== Nuclear receptor coactivator 7 (Ncoa7) in Mus musculus ==

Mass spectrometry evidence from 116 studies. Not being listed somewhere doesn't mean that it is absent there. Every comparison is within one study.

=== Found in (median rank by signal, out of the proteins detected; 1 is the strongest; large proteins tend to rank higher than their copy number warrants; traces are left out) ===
* thalamus: no. 1900 of 8800 (1 study)
* B cells: no. 1700 of 7500 (1 study)
* reticulocytes: no. 1100 of 2000 (1 study)
* hypothalamus: no. 2400 of 6700 (4 studies, 1100 to 3900)
* bone marrow-derived macrophages: no. 2700 of 8000 (2 studies, 2200 to 3300)
* soleus muscle: no. 2200 of 4800 (1 study)
* sciatic nerve: no. 2700 of 6700 (4 studies, 1900 to 3800)
* cerebral cortex: no. 2800 of 6800 (3 studies, 2200 to 3100)
* cultured hippocampal neurons: no. 2300 of 4400 (1 study)
* nucleus accumbens: no. 2600 of 5400 (1 study)
* midbrain: no. 2500 of 5100 (1 study)
* hippocampal neurons: no. 3100 of 7300 (2 studies, 2300 to 3800)
* hippocampus: no. 2700 of 5400 (16 studies, middle half 2200 to 3300)
* striatum: no. 2900 of 6100 (6 studies, 2100 to 3900)
* dorsal root ganglion: no. 3500 of 8800 (2 studies, 3400 to 3500)
* brain: no. 2900 of 6100 (21 studies, middle half 2500 to 3500)
* kidney: no. 3100 of 6300 (10 studies, middle half 2700 to 3700)
* prefrontal cortex: no. 3100 of 6200 (3 studies, 2800 to 3100)
* femur: no. 3100 of 6200 (1 study)
* peritoneal mast cells: no. 2800 of 4700 (1 study)
* kidney tubules: no. 3300 of 6100 (2 studies, 2300 to 4300)
* ML-1 cells: no. 3900 of 7100 (1 study)
* frontal cortex: no. 3500 of 5400 (2 studies, 2800 to 4200)
* activated splenocytes: no. 3400 of 5000 (1 study)
* IMG microglial cells: no. 4300 of 8300 (1 study)
* pelvis: no. 3800 of 6100 (1 study)
* embryonic fibroblasts: no. 4400 of 7800 (2 studies, 4400 to 4500)
* B16 cells: no. 3800 of 5600 (1 study)
* pancreatic islets: no. 4800 of 8500 (2 studies, 4200 to 5400)
* cerebellum: no. 4200 of 6600 (3 studies, 3000 to 4800)
* glomeruli: no. 5300 of 9700 (1 study)
* lung: no. 5400 of 9700 (1 study)
* Th2 cells: no. 4700 of 7200 (1 study)
* spinal cord macrophages: no. 5100 of 8400 (1 study)
* spleen: no. 4900 of 7600 (2 studies, 3800 to 6000)
* liver: no. 5100 of 7900 (3 studies, 3400 to 5300)
* podocytes: no. 4900 of 7400 (1 study)
* retina: no. 5000 of 7300 (1 study)
* blood progenitor cells: no. 5300 of 8300 (1 study)
* ovary: no. 5200 of 7900 (1 study)

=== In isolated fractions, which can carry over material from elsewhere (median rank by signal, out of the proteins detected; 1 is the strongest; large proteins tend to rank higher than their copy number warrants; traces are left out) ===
* cerebral cortex, synaptoneurosomes: no. 2000 of 8600 (1 study)

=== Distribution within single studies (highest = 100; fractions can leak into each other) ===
* brain 100, kidney 97, liver 34
* kidney 100, brain 91, liver 33
* kidney 100, brain 66, subcutaneous white adipose tissue 38, spleen 36, down to lung 25
* sciatic nerve 100, dorsal root ganglion 40, dorsal spinal cord 31

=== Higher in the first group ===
* B cells purified from lymph nodes of adult C57BL/6 mice | anti-IgM (40 h) vs naive | 3.5-fold (n=3)
* B cells purified from lymph nodes of adult C57BL/6 mice | anti-IgM + anti-CD40 (40 h) vs naive | 3.6-fold (n=3)
* B cells purified from lymph nodes of adult C57BL/6 mice | anti-IgM + anti-CD40 + IL-4 (40 h) vs naive | 3.5-fold (n=3)
* B cells purified from lymph nodes of adult C57BL/6 mice | anti-IgM + IL-4 (40 h) vs naive | 3.2-fold (n=3)
* bone marrow-derived macrophages differentiated in vitro with M-CSF from C57BL/6J mice | LPS (10 ng/ml, 24 h) vs untreated | 1.6-fold (n=4)
* medium conditioned for 24 h by gonadal white adipose tissue adipocytes from high-fat-diet-fed mice | medium from Atg7 knockout adipocytes vs medium from wild type adipocytes, both on high-fat diet | 1.7-fold (n=4)
* liver of mice | CDAHFD vs regular chow | 1.8-fold (n=6)
* macrophages differentiated in culture from mouse Hoxb8 progenitors with M-CSF | LPS (100 ng/ml, 24 h) vs untrained | 1.9-fold (n=4)
* macrophages differentiated in culture from mouse Hoxb8 progenitors with M-CSF | poly(I:C) (10 µg/ml, 24 h) vs untrained | 2.5-fold (n=4)

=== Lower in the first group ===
* splenic follicular B cells from mice, sorted and activated in culture with anti-IgM and IL-4 for 24 h | Myc knockout vs control | 1.6-fold (n=3)
* splenic CD23+ B cells from mice, purified and stimulated in vitro | TLR9 ligand added vs none, in wild-type B cells stimulated with anti-IgM and anti-CD40 | 1.4-fold (n=4)
* splenic CD23+ B cells from mice, purified and stimulated in vitro | TLR9 ligand added vs none, in Rock1 knockout B cells stimulated with anti-IgM and anti-CD40 | 1.6-fold (n=4)
* tibial bone marrow of adult male C57BL/6JCrl mice | adenine-induced chronic kidney disease vs control diet, both vehicle-treated | 1.6-fold (n=5)
* bone marrow-derived macrophages differentiated in vitro with M-CSF from C57BL/6J mice | LPS plus dexamethasone vs LPS alone (24 h) | 1.5-fold (n=4)
* interscapular brown adipose tissue of mice | high-fat diet vs normal chow diet | 1.5-fold (n=4)
* C2C12 mouse myoblast cells | Zbed6 knockout vs wild type | 1.6-fold
* tears of adult female mice | corneal abrasion (18 h) vs basal, in Pax6+/+ mice | 3.7-fold (n=5)

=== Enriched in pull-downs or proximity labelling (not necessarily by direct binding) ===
* streptavidin pull-downs of biotinylated proteins from cortex of adult mice with astrocyte-specific AAV expression | astrocyte TurboID pull-down vs tdTomato control pull-down, both PBS-injected | 3.1-fold (n=3)
* streptavidin pull-downs from brainstem of adult mice | TH-Cre;Rosa26-TurboID biotinylated-protein pull-down vs wild-type without TurboID | quantified only in TurboID mice (n=3)
* streptavidin pull-downs of biotinylated proteins from mouse im-PSC-C2 pancreatic fibroblasts | BirA*-GIT1 proximity labelling vs BirA* alone | quantified only in GIT1 bait (n=3)
* streptavidin pull-downs from plantar paw skin of adult mice fed biotin water | Advillin-Cre TurboID vs Cre-negative control, both given biotin water | quantified only in TurboID peripheral terminals (n=9)

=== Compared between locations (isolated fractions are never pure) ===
* Mus musculus | cranial vs spinal motor neurons, both untreated at 0 h | 2.3-fold higher (n=2)
* Mus musculus nuclear extract | kidney vs liver, ZT4 | quantified only in Kidney ZT4 (n=3)
* Mus musculus nuclear extract | kidney vs liver, ZT7 | quantified only in Kidney ZT7 (n=3)
* Mus musculus | liver vs brain | 2.9-fold lower (n=2)
* Mus musculus | liver vs brain | 2.7-fold lower (n=2)

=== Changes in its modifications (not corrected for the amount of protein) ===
* S211 phosphorylation (Q6DFV7): mouse Ba/F3 pro-B cells expressing JAK2 | ruxolitinib and EPO vs EPO alone, wild-type JAK2 | 2.6-fold lower (n=4)
* S211 and/or S214 phosphorylation (Q6DFV7): mouse Ba/F3 pro-B cells expressing JAK2 V617F | MEK inhibitor vs DMSO | quantified only in DMSO (n=4)
* S214 phosphorylation (Q6DFV7): mouse 3T3-L1 adipocytes differentiated in culture | TNF vs untreated, both insulin-stimulated | 1.5-fold higher (n=4)
* S214 phosphorylation (Q6DFV7): mouse Ba/F3 pro-B cells expressing JAK2 | ruxolitinib and EPO vs EPO alone, wild-type JAK2 | 2.6-fold lower (n=4)
* S214 phosphorylation (Q6DFV7): mouse NMuMG mammary epithelial cells stably expressing the indicated construct | Fgfr2 lacking exon 18 vs full-length Fgfr2 | 1.8-fold lower (n=4)
* S214 phosphorylation (Q6DFV7): mouse NMuMG mammary epithelial cells stably expressing the indicated construct | Fgfr2 lacking exon 18 fused to Bicc1 vs full-length Fgfr2 fused to Bicc1 | 1.8-fold lower (n=3)
* S500 phosphorylation (Q6DFV7): mouse Ba/F3 pro-B cells expressing JAK2 V617F | Ybx1 shRNA knockdown vs non-targeting shRNA | quantified only in Ybx1 knockdown (n=4)
* S500 phosphorylation (Q6DFV7): cortex of 4-6 week-old mice | TrkC D240A;D242A knock-in vs wild type | 1.5-fold lower (n=4)
* S612 phosphorylation (Q6DFV7): cultured hippocampal neurons from mouse embryos (DIV21) | high KCl (56 mM, 5 min) vs low KCl (5.6 mM, 5 min) | 2.3-fold higher (n=4)
* S92 phosphorylation (Q6DFV7): Erk1-knockout, Erk2-null mouse embryonic stem cells expressing analogue-sensitive Erk2 Q103A and inducible cRAF-ErT2 | 4OHT induction of cRAF-ErT2 (2 h) vs non-induced, both with DMSO | 2.1-fold higher (n=3)
* Y90 phosphotyrosine (Q6DFV7): mouse NMuMG mammary epithelial cells stably expressing the indicated construct | Fgfr2 lacking exon 18 vs full-length Fgfr2 | 6.5-fold lower (n=3)